# Ctsd, Cathepsin D in Mus musculus [P18242] (entries 1 to 222 of 668)

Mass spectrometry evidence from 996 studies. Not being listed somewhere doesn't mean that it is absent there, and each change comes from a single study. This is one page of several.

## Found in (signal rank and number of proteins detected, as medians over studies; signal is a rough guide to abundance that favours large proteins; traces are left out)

  macrophages | #4 of 5500 (2 studies, 1 to 7)
  cultured microglia | #13 of 7000 (1 study)
  microglia | #19 of 5600 (10 studies, middle half 8 to 29)
  splenic red pulp macrophages | #23 of 6400 (1 study)
  gonadal white adipocytes | #28 of 7600 (1 study)
  astrocytes | #28 of 6800 (2 studies, 16 to 41)
  Hoxb8-derived macrophages | #28 of 5100 (2 studies, 16 to 39)
  bone marrow-derived macrophages | #23 of 3600 (13 studies, middle half 16 to 32)
  alveolar macrophages | #25 of 4000 (1 study)
  IMG microglial cells | #38 of 7700 (2 studies, 21 to 54)
  bone marrow-derived macrophages (Mus musculus with Mycobacterium avium) | #20 of 2100 (1 study)
  spinal cord macrophages | #47 of 8400 (1 study)
  calvarial osteoblasts | #36 of 4800 (1 study)
  peritoneal macrophages | #45 of 6800 (1 study)
  preosteoclasts | #45 of 5600 (1 study)
  bone marrow-derived dendritic cells (Mus musculus with Murine coronavirus) | #32 of 2600 (1 study)
  cortical GFP-negative cells | #41 of 3900 (2 studies, 27 to 55)
  reprogrammed hepatocytes | #50 of 3800 (1 study)
  pancreatic ductal adenocarcinoma xenograft (Homo sapiens with Mus musculus) | #48 of 2800 (1 study)
  bone marrow-derived dendritic cells | #54 of 2900 (2 studies, 22 to 87)
  C2C12 cells | #100 of 7200 (1 study)
  gonadal adipose tissue | #98 of 6400 (1 study)
  neuroblastoma tumor | #110 of 8200 (2 studies, 32 to 190)
  lymph node fibroblastic reticular cells | #65 of 2800 (1 study)
  peritoneal exudate cells | #93 of 4700 (1 study)
  3T3-L1 adipocytes | #75 of 3000 (1 study)
  dorsal root ganglion | #130 of 7900 (3 studies, 77 to 200)
  BV-2 cells | #110 of 6000 (5 studies, 41 to 1500)
  saliva | #76 of 2700 (1 study)
  GT1-7 cells | #93 of 3700 (1 study)
  tenocytes | #120 of 6200 (1 study)
  γδT17 cells | #130 of 6100 (1 study)
  Y1 cells | #100 of 3400 (1 study)
  paw skin | #150 of 6900 (2 studies, 120 to 180)
  pericytes | #130 of 5000 (1 study)
  osteoclasts | #110 of 3400 (1 study)
  J774A.1 cells | #110 of 3200 (2 studies, 30 to 180)
  subcutaneous white adipose tissue | #150 of 6100 (3 studies, 130 to 360)
  pulmonary artery smooth muscle cells | #95 of 2200 (1 study)
  visceral adipose tissue | #170 of 6300 (2 studies, 130 to 200)
  cortico-hippocampal neurons | #130 of 3800 (1 study)
  hippocampal slice culture | #88 of 1800 (1 study)
  cortical cultures | #140 of 4200 (1 study)
  immortalized bone marrow-derived macrophages | #140 of 4400 (5 studies, 36 to 190)
  adipose tissue | #170 of 6500 (1 study)
  tear fluid | #82 of 1300 (2 studies, 41 to 120)
  thymus | #200 of 7800 (3 studies, 190 to 550)
  bone marrow | #120 of 2600 (5 studies, 61 to 290)
  renal proximal tubule cells | #110 of 2000 (1 study)
  brain endothelial cells | #140 of 3100 (7 studies, 29 to 520)
  monocytic MDSCs | #110 of 1900 (1 study)
  ovary | #210 of 6900 (2 studies, 110 to 310)
  subcutaneous adipose tissue | #200 of 6200 (2 studies, 180 to 220)
  cerebrospinal fluid | #76 of 900 (8 studies, middle half 70 to 91)
  lineage-negative bone marrow cells | #160 of 4000 (1 study)
  cortical astrocytes | #160 of 3900 (2 studies, 43 to 280)
  liver-recruited macrophages | #170 of 4600 (1 study)
  KP-1 cells | #160 of 3600 (1 study)
  Renca cells | #81 of 920 (1 study)
  Hoxb8-derived neutrophils | #170 of 3900 (1 study)
  hematopoietic stem cells | #190 of 5100 (2 studies, 130 to 250)
  RAW264.7 cells | #170 of 3800 (6 studies, 2 to 630)
  epididymal white adipose tissue | #190 of 4800 (5 studies, 27 to 430)
  lung fibroblasts | #230 of 7100 (1 study)
  kidney (Mus musculus with Mouse kidney parvovirus) | #120 of 2100 (1 study)
  natural killer cells | #190 of 4600 (2 studies, 180 to 190)
  seminal vesicle fluid | #66 of 530 (2 studies, 62 to 70)
  liver sinusoidal endothelial cells | #230 of 6500 (1 study)
  EpH4 cells | #120 of 1800 (1 study)
  cortical cultures (Mus musculus with Human alphaherpesvirus 1) | #190 of 4100 (1 study)
  spleen | #230 of 6100 (13 studies, middle half 90 to 260)
  prostate | #160 of 3100 (2 studies, 130 to 200)
  immortalized macrophages | #180 of 3400 (2 studies, 120 to 230)
  tendon | #170 of 3000 (2 studies, 160 to 180)
  granulosa cells | #170 of 3200 (1 study)
  kidney glomerulus | #290 of 8800 (1 study)
  gonadal white adipose tissue | #100 of 1000 (1 study)
  KPK cells | #190 of 3700 (1 study)
  stomach | #270 of 7700 (3 studies, 170 to 400)
  Neuro-2a cells | #230 of 5200 (4 studies, 130 to 640)
  inhibitory forebrain neurons | #200 of 3800 (1 study)
  cancer-associated fibroblasts | #240 of 5500 (1 study)
  mammary xenograft tumor (Homo sapiens with Mus musculus) | #300 of 8100 (1 study)
  hippocampal neurons | #290 of 7300 (2 studies, 140 to 430)
  mast cells | #280 of 6600 (1 study)
  aortic arch | #140 of 1700 (3 studies, 120 to 1300)
  rectus femoris muscle | #180 of 2700 (1 study)
  lung neutrophils | #220 of 4000 (2 studies, 140 to 310)
  dorsal root ganglion macrophages | #160 of 1900 (1 study)
  muscle-tendon junction | #210 of 3400 (1 study)
  midbrain | #260 of 5100 (1 study)
  podocytes | #280 of 5500 (2 studies, 40 to 510)
  brown adipose tissue | #230 of 3800 (12 studies, middle half 200 to 260)
  blood basophils | #230 of 3700 (1 study)
  skin | #200 of 2600 (4 studies, 130 to 260)
  cochlea | #140 of 1300 (1 study)
  left ventricle | #270 of 4600 (7 studies, 160 to 440)
  primary myoblasts | #290 of 5000 (2 studies, 130 to 450)
  suprachiasmatic nucleus | #160 of 1500 (1 study)
  hippocampal CA pyramidal cell layer | #250 of 3800 (1 study)
  right ventricle | #290 of 4800 (4 studies, 260 to 430)
  skin fibroblasts | #300 of 5400 (1 study)
  diaphragm | #330 of 6100 (1 study)
  femur | #260 of 3700 (2 studies, 200 to 320)
  forearm bone | #340 of 6400 (1 study)
  gastric epithelial cells | #290 of 4400 (1 study)
  ear dermis | #190 of 2000 (1 study)
  RAW264.7 cells (Mus musculus with Streptococcus suis) | #230 of 2800 (1 study)
  kidney medullary cells | #290 of 4200 (1 study)
  aortic root | #220 of 2400 (1 study)
  primary hepatocytes | #320 of 4900 (2 studies, 200 to 430)
  neural retina | #360 of 6200 (2 studies, 260 to 460)
  glomeruli | #450 of 9700 (1 study)
  sciatic nerve | #340 of 5500 (6 studies, 170 to 1600)
  cultured hippocampal neurons | #300 of 4400 (1 study)
  lacrimal gland | #180 of 1500 (1 study)
  mammary tumor cells | #250 of 2800 (2 studies, 150 to 350)
  NCU10K cells | #280 of 3600 (1 study)
  CGR8 cells | #370 of 6000 (1 study)
  spinal cord stem cell cultures | #330 of 4900 (1 study)
  C2C12 myotubes | #290 of 3700 (4 studies, 110 to 640)
  Hoxb8 progenitor cells | #330 of 4800 (1 study)
  BMA3.1A7 cells | #360 of 5500 (1 study)
  pelvis | #380 of 6100 (1 study)
  N9 microglia | #390 of 6300 (1 study)
  bEnd.3 cells | #370 of 5300 (2 studies, 340 to 400)
  submandibular gland | #320 of 3900 (1 study)
  forebrain | #350 of 4700 (2 studies, 150 to 550)
  peritoneal mast cells | #350 of 4700 (1 study)
  brain interstitial fluid | #120 of 510 (1 study)
  mIMCD-3 cells | #370 of 5100 (2 studies, 120 to 620)
  heart | #310 of 3400 (38 studies, middle half 270 to 360)
  cytotoxic T cells | #430 of 6600 (5 studies, 230 to 560)
  testis | #380 of 5200 (9 studies, middle half 360 to 410)
  back skin dermis | #230 of 1900 (1 study)
  blastocyst | #350 of 4200 (5 studies, 210 to 880)
  abscess interface (Mus musculus with Staphylococcus aureus) | #260 of 2200 (1 study)
  forebrain excitatory neurons | #370 of 4700 (1 study)
  lung tumor | #390 of 5000 (2 studies, 330 to 440)
  left atrium | #400 of 5300 (2 studies, 380 to 420)
  kidney abscess (Mus musculus with Staphylococcus aureus) | #260 of 2100 (1 study)
  pancreas | #290 of 2700 (5 studies, 42 to 610)
  liver endothelial cells | #360 of 4100 (1 study)
  spinal cord neural stem cells | #420 of 5400 (1 study)
  right atrium | #420 of 5500 (2 studies, 410 to 430)
  primary neurons | #410 of 5000 (2 studies, 180 to 640)
  iKras PDAC cells | #420 of 5100 (1 study)
  ascites | #220 of 1500 (2 studies, 180 to 270)
  MIN6 cells | #440 of 5600 (2 studies, 430 to 450)
  forepaw | #350 of 3500 (1 study)
  hepatocytes | #370 of 3900 (5 studies, 170 to 1400)
  lung | #420 of 5000 (22 studies, middle half 310 to 600)
  corpus callosum | #430 of 5100 (2 studies, 380 to 480)
  large intestine | #520 of 7300 (1 study)
  AML12 cells | #380 of 4100 (3 studies, 190 to 490)
  bronchoalveolar lavage fluid | #200 of 1100 (3 studies, 140 to 290)
  preMegE bone marrow progenitors | #400 of 4200 (1 study)
  cortical thymic epithelial cells | #340 of 2900 (1 study)
  cardiomyocytes | #270 of 1800 (3 studies, 250 to 380)
  bone marrow neutrophils | #380 of 3700 (4 studies, 250 to 740)
  hematopoietic progenitor cells | #510 of 6600 (1 study)
  urine | #160 of 610 (5 studies, 80 to 260)
  trachea | #220 of 1300 (1 study)
  thoracic aorta | #560 of 7900 (1 study)
  spleen T cells | #370 of 3300 (1 study)
  seminal vesicle | #150 of 560 (1 study)
  gastrocnemius muscle | #350 of 3100 (6 studies, 230 to 510)
  kidney tubules | #500 of 6100 (2 studies, 490 to 510)
  cecal submucosal edema | #290 of 2100 (1 study)
  heart infarct border zone | #350 of 2900 (1 study)
  skeletal muscle | #350 of 3000 (18 studies, middle half 210 to 440)
  heart left ventricle | #330 of 2500 (8 studies, middle half 290 to 380)
  ventral tegmental area | #370 of 3200 (1 study)
  fibroblasts | #520 of 6400 (2 studies, 310 to 730)
  calvaria | #440 of 4600 (1 study)
  cortex | #430 of 4200 (3 studies, 200 to 550)
  retinal progenitor cells | #460 of 4700 (1 study)
  bone marrow inflammatory monocytes | #550 of 6700 (1 study)
  liver | #450 of 4400 (98 studies, middle half 330 to 590)
  dentate gyrus granule cell layer | #420 of 3700 (1 study)
  soleus muscle | #410 of 3500 (8 studies, middle half 360 to 510)
  cardiac outflow tract | #550 of 6200 (1 study)
  spermatocytes | #580 of 7000 (1 study)
  prefrontal cortex | #520 of 5600 (4 studies, 300 to 1000)
  C2C12 myoblasts | #290 of 1700 (1 study)
  pancreatic islets | #540 of 5700 (6 studies, 290 to 780)
  preCFU-E bone marrow progenitors | #480 of 4400 (1 study)
  small cell lung cancer cells | #550 of 5700 (1 study)
  kidney | #500 of 4800 (28 studies, middle half 390 to 620)
  neural stem cells | #430 of 3600 (4 studies, 120 to 950)
  extensor digitorum longus muscle | #420 of 3400 (2 studies, 340 to 510)
  intestinal epithelial cells | #620 of 7300 (1 study)
  cerebellum | #410 of 3200 (12 studies, middle half 350 to 640)
  Purkinje cells | #380 of 2600 (1 study)
  brainstem | #520 of 5000 (2 studies, 440 to 600)
  embryonic fibroblasts | #520 of 4800 (26 studies, middle half 220 to 750)
  muscle stem cells | #570 of 5900 (2 studies, 290 to 850)
  CD8+ T cells | #600 of 6500 (15 studies, middle half 470 to 1100)
  cardiac endothelial cells | #350 of 2100 (1 study)
  blood myeloid cells | #580 of 6000 (1 study)
  colon epithelial cells | #520 of 4700 (5 studies, 400 to 820)
  AML cells | #570 of 5600 (1 study)
  pluripotent stem cells | #640 of 7000 (1 study)
  spermatogonia | #600 of 5900 (2 studies, 480 to 710)
  lens | #440 of 3100 (2 studies, 350 to 530)
  back skin | #480 of 3600 (1 study)
  cone photoreceptors | #270 of 1100 (1 study)
  spinal cord | #460 of 3300 (6 studies, 300 to 710)
  mini-oocytes | #630 of 6000 (1 study)
  cortical neurons | #560 of 4900 (9 studies, middle half 300 to 730)
  hippocampus | #520 of 4100 (47 studies, middle half 370 to 750)
  tibialis anterior muscle | #360 of 1900 (4 studies, 290 to 490)
  NIH-3T3 cells | #550 of 4600 (8 studies, middle half 370 to 830)
  small intestine epithelium | #540 of 4200 (2 studies, 520 to 570)
  skeletal muscle fibers | #360 of 1800 (1 study)
  pancreatic cancer cells | #710 of 7100 (1 study)
  hepatoma cells | #780 of 8600 (1 study)
  sublingual gland | #520 of 3900 (1 study)
  gastruloids | #600 of 5000 (1 study)
  amniotic fluid | #200 of 530 (1 study)
  B16 cells | #650 of 5600 (1 study)
  aorta | #460 of 2800 (6 studies, 270 to 670)